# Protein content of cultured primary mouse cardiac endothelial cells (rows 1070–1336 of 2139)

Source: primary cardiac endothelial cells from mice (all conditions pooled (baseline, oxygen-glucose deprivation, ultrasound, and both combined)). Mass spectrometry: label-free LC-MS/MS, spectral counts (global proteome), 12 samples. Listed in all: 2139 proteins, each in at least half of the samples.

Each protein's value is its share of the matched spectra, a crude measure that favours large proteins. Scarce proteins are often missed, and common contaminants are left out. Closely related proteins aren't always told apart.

1070. Gpc4 (Glypican-4) — 180 ppm
1071. Psme1 (Proteasome activator complex subunit 1) — 180 ppm, detected in 11 of 12
1072. Dmd (Dystrophin) — 180 ppm
1073. Pdxdc1 (Pyridoxal-dependent decarboxylase domain-containing protein 1) — 180 ppm
1074. Dynll1 (Dynein light chain 1, cytoplasmic) — 180 ppm, detected in 11 of 12
1075. Letm1 (Mitochondrial proton/calcium exchanger protein) — 180 ppm
1076. ATAD3_MOUSE (ATPase family AAA domain-containing protein 3) — 180 ppm
1077. Arf6 (ADP-ribosylation factor 6) — 180 ppm
1078. Bub3 (Mitotic checkpoint protein BUB3) — 180 ppm
1079. Galk1 (Galactokinase) — 180 ppm
1080. Pdhx (Pyruvate dehydrogenase protein X component, mitochondrial) — 180 ppm
1081. Mcm5 (DNA replication licensing factor MCM5) — 180 ppm
1082. Pc (Pyruvate carboxylase, mitochondrial) — 180 ppm
1083. Dnajc8 (DnaJ homolog subfamily C member 8) — 180 ppm, detected in 11 of 12
1084. Pde2a (cGMP-dependent 3',5'-cyclic phosphodiesterase) — 180 ppm, detected in 11 of 12
1085. Ak3 (GTP:AMP phosphotransferase AK3, mitochondrial) — 180 ppm
1086. Ctbp1 (C-terminal-binding protein 1) — 170 ppm
1087. Ap3d1 (AP-3 complex subunit delta-1) — 170 ppm
1088. Pdcd5 (Programmed cell death protein 5) — 170 ppm, detected in 11 of 12
1089. Arhgef1 (Rho guanine nucleotide exchange factor 1) — 170 ppm
1090. Edf1 (Endothelial differentiation-related factor 1) — 170 ppm
1091. Golga2 (Golgin subfamily A member 2) — 170 ppm
1092. Ndufa12 (NADH dehydrogenase [ubiquinone] 1 alpha subcomplex subunit 12) — 170 ppm
1093. Glrx (Glutaredoxin-1) — 170 ppm
1094. Timm44 (Mitochondrial import inner membrane translocase subunit TIM44) — 170 ppm, detected in 11 of 12
1095. Degs1 (Sphingolipid delta(4)-desaturase DES1) — 170 ppm
1096. Sntb2 (Beta-2-syntrophin) — 170 ppm
1097. Ddx42 (ATP-dependent RNA helicase DDX42) — 170 ppm
1098. Mtarc2 (Mitochondrial amidoxime reducing component 2) — 170 ppm
1099. Srp54 (Signal recognition particle subunit SRP54) — 170 ppm
1100. Ppp3ca (Protein phosphatase 3 catalytic subunit alpha) — 170 ppm
1101. Dnaja2 (DnaJ homolog subfamily A member 2) — 170 ppm
1102. Pym1 (Partner of Y14 and mago) — 170 ppm
1103. Aqp1 (Aquaporin-1) — 170 ppm
1104. Ddx3y (ATP-dependent RNA helicase DDX3Y) — 170 ppm
1105. Nudc (Nuclear migration protein nudC) — 170 ppm
1106. Alyref (THO complex subunit 4) — 170 ppm
1107. Cox5b (Cytochrome c oxidase subunit 5B, mitochondrial) — 170 ppm
1108. Ap2a1 (AP-2 complex subunit alpha-1) — 170 ppm
1109. Nmt2 (Glycylpeptide N-tetradecanoyltransferase 2) — 170 ppm, detected in 10 of 12
1110. Lrrc8c (Volume-regulated anion channel subunit LRRC8C) — 170 ppm
1111. Luzp1 (Leucine zipper protein 1) — 170 ppm
1112. Chmp5 (Charged multivesicular body protein 5) — 170 ppm
1113. Ndufa8 (NADH dehydrogenase [ubiquinone] 1 alpha subcomplex subunit 8) — 170 ppm
1114. Srsf10 (Serine/arginine-rich splicing factor 10) — 170 ppm
1115. Anp32e (Acidic leucine-rich nuclear phosphoprotein 32 family member E) — 170 ppm
1116. Snx4 (Sorting nexin-4) — 170 ppm
1117. Atp6v1g1 (V-type proton ATPase subunit G 1) — 170 ppm
1118. Arglu1 (Arginine and glutamate-rich protein 1) — 170 ppm
1119. Ergic1 (Endoplasmic reticulum-Golgi intermediate compartment protein 1) — 170 ppm
1120. Cirbp (Cold-inducible RNA-binding protein) — 170 ppm
1121. Rcn1 (Reticulocalbin-1) — 160 ppm
1122. Uaca (Uveal autoantigen with coiled-coil domains and ankyrin repeats) — 160 ppm, detected in 11 of 12
1123. Sh3bgrl3 (SH3 domain-binding glutamic acid-rich-like protein 3) — 160 ppm
1124. Galnt2 (Polypeptide N-acetylgalactosaminyltransferase 2) — 160 ppm
1125. Parp1 (Poly [ADP-ribose] polymerase 1) — 160 ppm, detected in 11 of 12
1126. Eif4g3 (Eukaryotic translation initiation factor 4 gamma 3) — 160 ppm, detected in 11 of 12
1127. Nae1 (NEDD8-activating enzyme E1 regulatory subunit) — 160 ppm
1128. Rras2 (Ras-related protein R-Ras2) — 160 ppm
1129. Nrbp1 (Nuclear receptor-binding protein) — 160 ppm
1130. Uba5 (Ubiquitin-like modifier-activating enzyme 5) — 160 ppm
1131. Sf3a3 (Splicing factor 3A subunit 3) — 160 ppm
1132. Dhrs1 (Dehydrogenase/reductase SDR family member 1) — 160 ppm
1133. Ctsb (Cathepsin B) — 160 ppm, detected in 11 of 12
1134. Ewsr1 (RNA-binding protein EWS) — 160 ppm, detected in 11 of 12
1135. Rbm14 (RNA-binding protein 14) — 160 ppm
1136. Bst2 (Bone marrow stromal antigen 2) — 160 ppm, detected in 11 of 12
1137. Nup155 (Nuclear pore complex protein Nup155) — 160 ppm
1138. Ptpn11 (Tyrosine-protein phosphatase non-receptor type 11) — 160 ppm
1139. Rplp1 (Large ribosomal subunit protein P1) — 160 ppm
1140. Pfdn2 (Prefoldin subunit 2) — 160 ppm
1141. Decr1 (2,4-dienoyl-CoA reductase [(3E)-enoyl-CoA-producing], mitochondrial) — 160 ppm
1142. Thbs1 (Thrombospondin-1) — 160 ppm
1143. Mta2 (Metastasis-associated protein MTA2) — 160 ppm
1144. Denr (Density-regulated protein) — 160 ppm, detected in 11 of 12
1145. Hdgfl2 (Hepatoma-derived growth factor-related protein 2) — 160 ppm
1146. Ppt1 (Palmitoyl-protein thioesterase 1) — 160 ppm, detected in 10 of 12
1147. Bin1 (Myc box-dependent-interacting protein 1) — 160 ppm, detected in 11 of 12
1148. Atp5mf (ATP synthase F(0) complex subunit f, mitochondrial) — 160 ppm
1149. Ddah2 (Putative hydrolase DDAH2) — 160 ppm
1150. Crk (Adapter molecule crk) — 160 ppm
1151. Qki (KH domain-containing RNA-binding protein QKI) — 160 ppm, detected in 10 of 12
1152. Cox7a2 (Cytochrome c oxidase subunit 7A2, mitochondrial) — 160 ppm
1153. Cpe (Carboxypeptidase E) — 160 ppm
1154. Fam162a (Protein FAM162A) — 160 ppm
1155. Rbpms (RNA-binding protein with multiple splicing) — 160 ppm
1156. Pfdn1 (Prefoldin subunit 1) — 160 ppm
1157. Aacs (Acetoacetyl-CoA synthetase) — 160 ppm, detected in 11 of 12
1158. Fhl1 (Four and a half LIM domains protein 1) — 150 ppm, detected in 10 of 12
1159. Txn2 (Thioredoxin, mitochondrial) — 150 ppm, detected in 11 of 12
1160. Ube4b (Ubiquitin conjugation factor E4 B) — 150 ppm
1161. Bnip2 (BCL2/adenovirus E1B 19 kDa protein-interacting protein 2) — 150 ppm
1162. Tax1bp3 (Tax1-binding protein 3) — 150 ppm, detected in 11 of 12
1163. Top1 (DNA topoisomerase 1) — 150 ppm
1164. Sec11a (Signal peptidase complex catalytic subunit SEC11A) — 150 ppm
1165. Ndufa13 (NADH dehydrogenase [ubiquinone] 1 alpha subcomplex subunit 13) — 150 ppm
1166. Ctsa (Lysosomal protective protein) — 150 ppm, detected in 11 of 12
1167. H2ax (Histone H2AX) — 150 ppm
1168. Sart3 (Spliceosome associated factor 3, U4/U6 recycling protein) — 150 ppm
1169. Txnrd1 (Thioredoxin reductase 1, cytoplasmic) — 150 ppm, detected in 10 of 12
1170. Prdx4 (Peroxiredoxin-4) — 150 ppm, detected in 11 of 12
1171. Palm (Paralemmin-1) — 150 ppm
1172. Hmga2 (High mobility group protein HMGI-C) — 150 ppm
1173. Nop2 (28S rRNA (cytosine-C(5))-methyltransferase) — 150 ppm
1174. Prpf19 (Pre-mRNA-processing factor 19) — 150 ppm, detected in 11 of 12
1175. Psmd9 (26S proteasome non-ATPase regulatory subunit 9) — 150 ppm
1176. Sec61b (Protein transport protein Sec61 subunit beta) — 150 ppm, detected in 11 of 12
1177. Scamp1 (Secretory carrier-associated membrane protein 1) — 150 ppm, detected in 11 of 12
1178. U2surp (U2 snRNP-associated SURP motif-containing protein) — 150 ppm, detected in 11 of 12
1179. Sel1l (Protein sel-1 homolog 1) — 150 ppm
1180. Upf1 (Regulator of nonsense transcripts 1) — 150 ppm
1181. Fkbp7 (Peptidyl-prolyl cis-trans isomerase FKBP7) — 150 ppm
1182. Coro1b (Coronin-1B) — 150 ppm
1183. Sfr1 (Swi5-dependent recombination DNA repair protein 1 homolog) — 150 ppm
1184. Cdk4 (Cyclin-dependent kinase 4) — 150 ppm
1185. Ptpn12 (Tyrosine-protein phosphatase non-receptor type 12) — 150 ppm
1186. Ephx2 (Bifunctional epoxide hydrolase 2) — 150 ppm, detected in 10 of 12
1187. Tsg101 (Tumor susceptibility gene 101 protein) — 150 ppm
1188. Prpf3 (U4/U6 small nuclear ribonucleoprotein Prp3) — 150 ppm
1189. Arl8a (ADP-ribosylation factor-like protein 8A) — 150 ppm
1190. Tiprl (TIP41-like protein) — 150 ppm
1191. Ogdh (2-oxoglutarate dehydrogenase complex component E1) — 150 ppm
1192. Son (Protein SON) — 150 ppm
1193. Stxbp2 (Syntaxin-binding protein 2) — 140 ppm
1194. Igf2r (Cation-independent mannose-6-phosphate receptor) — 140 ppm
1195. Dapk3 (Death-associated protein kinase 3) — 140 ppm
1196. Fam107b (Protein FAM107B) — 140 ppm
1197. Gmppb (Mannose-1-phosphate guanylyltransferase catalytic subunit beta) — 140 ppm
1198. Blvrb (Flavin reductase (NADPH)) — 140 ppm
1199. Swap70 (Switch-associated protein 70) — 140 ppm
1200. Pabpn1 (Polyadenylate-binding protein 2) — 140 ppm
1201. Pcyox1 (Prenylcysteine oxidase 1) — 140 ppm, detected in 10 of 12
1202. Usp4 (Ubiquitin carboxyl-terminal hydrolase 4) — 140 ppm
1203. Stat3 (Signal transducer and activator of transcription 3) — 140 ppm, detected in 11 of 12
1204. Osbpl9 (Oxysterol-binding protein-related protein 9) — 140 ppm
1205. Magt1 (Dolichyl-diphosphooligosaccharide--protein glycosyltransferase subunit MAGT1) — 140 ppm, detected in 11 of 12
1206. Rab8b (Ras-related protein Rab-8B) — 140 ppm
1207. Rbbp7 (Histone-binding protein RBBP7) — 140 ppm, detected in 10 of 12
1208. Arl3 (ADP-ribosylation factor-like protein 3) — 140 ppm
1209. Ndufa4 (Cytochrome c oxidase subunit NDUFA4) — 140 ppm
1210. Mgat1 (Alpha-1,3-mannosyl-glycoprotein 2-beta-N-acetylglucosaminyltransferase) — 140 ppm
1211. Suclg2 (Succinate--CoA ligase [GDP-forming] subunit beta, mitochondrial) — 140 ppm
1212. Tkfc (Triokinase/FMN cyclase) — 140 ppm
1213. Rab21 (Ras-related protein Rab-21) — 140 ppm
1214. Atp2b1 (Plasma membrane calcium-transporting ATPase 1) — 140 ppm
1215. Rbm39 (RNA-binding protein 39) — 140 ppm
1216. Creld1 (Protein disulfide isomerase Creld1) — 140 ppm
1217. Rbm25 (RNA-binding protein 25) — 140 ppm
1218. Comtd1 (Catechol O-methyltransferase domain-containing protein 1) — 140 ppm
1219. Rab35 (Ras-related protein Rab-35) — 140 ppm
1220. Mpst (3-mercaptopyruvate sulfurtransferase) — 140 ppm
1221. Hnrnpul1 (Heterogeneous nuclear ribonucleoprotein U-like protein 1) — 140 ppm
1222. Aldh3a1 (Aldehyde dehydrogenase, dimeric NADP-preferring) — 140 ppm
1223. Nras (GTPase NRas) — 140 ppm, detected in 10 of 12
1224. Exoc7 (Exocyst complex component 7) — 140 ppm
1225. Sbds (Ribosome maturation protein SBDS) — 140 ppm, detected in 10 of 12
1226. Sucla2 (Succinate--CoA ligase [ADP-forming] subunit beta, mitochondrial) — 140 ppm, detected in 11 of 12
1227. Cpt1a (Carnitine O-palmitoyltransferase 1, liver isoform) — 140 ppm, detected in 11 of 12
1228. Snu13 (NHP2-like protein 1) — 140 ppm
1229. Hdac2 (Histone deacetylase 2) — 140 ppm
1230. Cdk1 (Cyclin-dependent kinase 1) — 140 ppm, detected in 11 of 12
1231. Ptpn23 (Tyrosine-protein phosphatase non-receptor type 23) — 140 ppm, detected in 11 of 12
1232. Palmd (Palmdelphin) — 140 ppm, detected in 10 of 12
1233. Rheb (GTP-binding protein Rheb) — 140 ppm, detected in 11 of 12
1234. Atp6v0a1 (V-type proton ATPase 116 kDa subunit a 1) — 140 ppm
1235. Drg2 (Developmentally-regulated GTP-binding protein 2) — 140 ppm
1236. Tmed2 (Transmembrane emp24 domain-containing protein 2) — 140 ppm
1237. Ndufs3 (NADH dehydrogenase [ubiquinone] iron-sulfur protein 3, mitochondrial) — 140 ppm
1238. Mat2b (Methionine adenosyltransferase 2 subunit beta) — 140 ppm
1239. Fads2 (Acyl-CoA 6-desaturase) — 140 ppm
1240. Specc1l (Cytospin-A) — 140 ppm
1241. Eloc (Elongin-C) — 140 ppm
1242. Dst (Dystonin) — 140 ppm, detected in 10 of 12
1243. Prrc2a (Protein PRRC2A) — 140 ppm
1244. Cdh2 (Cadherin-2) — 130 ppm
1245. Mtpn (Myotrophin) — 130 ppm, detected in 10 of 12
1246. Stk24/Stk26 (Serine/threonine-protein kinase 24) — 130 ppm
1247. Sptlc1 (Serine palmitoyltransferase 1) — 130 ppm
1248. Ndufa6 (NADH dehydrogenase [ubiquinone] 1 alpha subcomplex subunit 6) — 130 ppm
1249. Eif3k (Eukaryotic translation initiation factor 3 subunit K) — 130 ppm
1250. Celf1 (CUGBP Elav-like family member 1) — 130 ppm, detected in 11 of 12
1251. Gipc1 (PDZ domain-containing protein GIPC1) — 130 ppm, detected in 10 of 12
1252. Coro7 (Coronin-7) — 130 ppm
1253. Vps29 (Vacuolar protein sorting-associated protein 29) — 130 ppm
1254. Echs1 (Enoyl-CoA hydratase, mitochondrial) — 130 ppm
1255. RtcA (RNA 3'-terminal phosphate cyclase) — 130 ppm
1256. Nsun2 (RNA cytosine C(5)-methyltransferase NSUN2) — 130 ppm
1257. Arpc5 (Actin-related protein 2/3 complex subunit 5) — 130 ppm
1258. Arpin (Arpin) — 130 ppm
1259. Abcf2 (ATP-binding cassette sub-family F member 2) — 130 ppm, detected in 11 of 12
1260. Bop1 (Ribosome biogenesis protein BOP1) — 130 ppm, detected in 11 of 12
1261. Ube2v1 (Ubiquitin-conjugating enzyme E2 variant 1) — 130 ppm
1262. Gclm (Glutamate--cysteine ligase regulatory subunit) — 130 ppm
1263. Umps (Uridine 5'-monophosphate synthase) — 130 ppm
1264. Cfdp1 (Craniofacial development protein 1) — 130 ppm
1265. Rab11b (Ras-related protein Rab-11B) — 130 ppm
1266. Nudt9 (ADP-ribose pyrophosphatase, mitochondrial) — 130 ppm
1267. Acbd3 (Golgi resident protein GCP60) — 130 ppm
1268. Jup (Junction plakoglobin) — 130 ppm
1269. Snap29 (Synaptosomal-associated protein 29) — 130 ppm
1270. Ccdc124 (Coiled-coil domain-containing protein 124) — 130 ppm
1271. Ddx18 (ATP-dependent RNA helicase DDX18) — 130 ppm, detected in 11 of 12
1272. Trip12 (E3 ubiquitin-protein ligase TRIP12) — 130 ppm
1273. Scamp3 (Secretory carrier-associated membrane protein 3) — 130 ppm
1274. Atxn2 (Ataxin-2) — 130 ppm
1275. Bzw2 (eIF5-mimic protein 1) — 130 ppm, detected in 11 of 12
1276. Lamtor1 (Ragulator complex protein LAMTOR1) — 130 ppm
1277. Eci1 (Enoyl-CoA delta isomerase 1, mitochondrial) — 130 ppm, detected in 10 of 12
1278. Dpm1 (Dolichol-phosphate mannosyltransferase subunit 1) — 130 ppm
1279. Add3 (Gamma-adducin) — 130 ppm, detected in 11 of 12
1280. Gmpr2 (GMP reductase 2) — 130 ppm, detected in 11 of 12
1281. Slc25a11 (Mitochondrial 2-oxoglutarate/malate carrier protein) — 130 ppm, detected in 11 of 12
1282. Cbr1 (Carbonyl reductase [NADPH] 1) — 130 ppm, detected in 10 of 12
1283. Carhsp1 (Calcium-regulated heat stable protein 1) — 130 ppm
1284. Hmgb3 (High mobility group protein B3) — 130 ppm, detected in 11 of 12
1285. Snx1 (Sorting nexin-1) — 130 ppm, detected in 11 of 12
1286. Mcfd2 (Multiple coagulation factor deficiency protein 2 homolog) — 130 ppm
1287. Plaa (Phospholipase A-2-activating protein) — 130 ppm, detected in 11 of 12
1288. Nup98 (Nuclear pore complex protein Nup98-Nup96) — 130 ppm
1289. Rras (Ras-related protein R-Ras) — 120 ppm, detected in 11 of 12
1290. Ipo5 (Importin-5) — 120 ppm, detected in 10 of 12
1291. Git2 (ARF GTPase-activating protein GIT2) — 120 ppm
1292. Smap (Small acidic protein) — 120 ppm
1293. Slc2a1 (Solute carrier family 2, facilitated glucose transporter member 1) — 120 ppm
1294. ACOC_MOUSE (Cytoplasmic aconitate hydratase) — 120 ppm
1295. GLCM_MOUSE (Glucosylceramidase) — 120 ppm, detected in 11 of 12
1296. Os9 (Protein OS-9) — 120 ppm, detected in 11 of 12
1297. Pcna (Proliferating cell nuclear antigen) — 120 ppm
1298. Ndufs7 (NADH dehydrogenase [ubiquinone] iron-sulfur protein 7, mitochondrial) — 120 ppm
1299. Arf5 (ADP-ribosylation factor 5) — 120 ppm
1300. Cryab (Alpha-crystallin B chain) — 120 ppm
1301. Mical1 ([F-actin]-monooxygenase MICAL1) — 120 ppm
1302. Ndufc2 (NADH dehydrogenase [ubiquinone] 1 subunit C2) — 120 ppm
1303. Urod (Uroporphyrinogen decarboxylase) — 120 ppm
1304. Vamp3 (Vesicle-associated membrane protein 3) — 120 ppm, detected in 8 of 12
1305. Ccdc93 (Coiled-coil domain-containing protein 93) — 120 ppm, detected in 11 of 12
1306. Uqcrfs1 (Cytochrome b-c1 complex subunit Rieske, mitochondrial) — 120 ppm
1307. Cdh5 (Cadherin-5) — 120 ppm, detected in 11 of 12
1308. Tbc1d15 (TBC1 domain family member 15) — 120 ppm, detected in 11 of 12
1309. Ap1b1 (AP-1 complex subunit beta-1) — 120 ppm, detected in 10 of 12
1310. Ppib (Peptidyl-prolyl cis-trans isomerase B) — 120 ppm
1311. Vps4b (Vacuolar protein sorting-associated protein 4B) — 120 ppm
1312. GPX41_MOUSE (Phospholipid hydroperoxide glutathione peroxidase, mitochondrial) — 120 ppm, detected in 11 of 12
1313. Agps (Alkyldihydroxyacetonephosphate synthase, peroxisomal) — 120 ppm, detected in 11 of 12
1314. Ykt6 (Synaptobrevin homolog YKT6) — 120 ppm
1315. Mgst1 (Microsomal glutathione S-transferase 1) — 120 ppm
1316. Gfus (GDP-L-fucose synthase) — 120 ppm, detected in 11 of 12
1317. Ccdc50 (Coiled-coil domain-containing protein 50) — 120 ppm
1318. Sec63 (Translocation protein SEC63 homolog) — 120 ppm, detected in 11 of 12
1319. Dynlrb1 (Dynein light chain roadblock-type 1) — 120 ppm
1320. Trip10 (Cdc42-interacting protein 4) — 120 ppm, detected in 11 of 12
1321. Mms19 (MMS19 nucleotide excision repair protein homolog) — 120 ppm
1322. Ppp2r1b (Serine/threonine-protein phosphatase 2A 65 kDa regulatory subunit A beta isoform) — 120 ppm, detected in 11 of 12
1323. Mospd2 (Motile sperm domain-containing protein 2) — 120 ppm
1324. Plscr3 (Phospholipid scramblase 3) — 120 ppm, detected in 11 of 12
1325. Pqbp1 (Polyglutamine-binding protein 1) — 120 ppm
1326. Ccar1 (Cell division cycle and apoptosis regulator protein 1) — 120 ppm
1327. Afg3l2 (Mitochondrial inner membrane m-AAA protease component AFG3L2) — 120 ppm, detected in 11 of 12
1328. Anxa3 (Annexin A3) — 120 ppm, detected in 10 of 12
1329. Zmpste24 (CAAX prenyl protease 1 homolog) — 120 ppm, detected in 11 of 12
1330. Gnl3 (Guanine nucleotide-binding protein-like 3) — 120 ppm, detected in 10 of 12
1331. Cops7a (COP9 signalosome complex subunit 7a) — 120 ppm, detected in 10 of 12
1332. Rhog (Rho-related GTP-binding protein RhoG) — 120 ppm
1333. Ctnnb1 (Catenin beta-1) — 120 ppm, detected in 11 of 12
1334. Gap43 (Neuromodulin) — 120 ppm, detected in 11 of 12
1335. Arl1 (ADP-ribosylation factor-like protein 1) — 120 ppm
1336. Cox6b1 (Cytochrome c oxidase subunit 6B1) — 120 ppm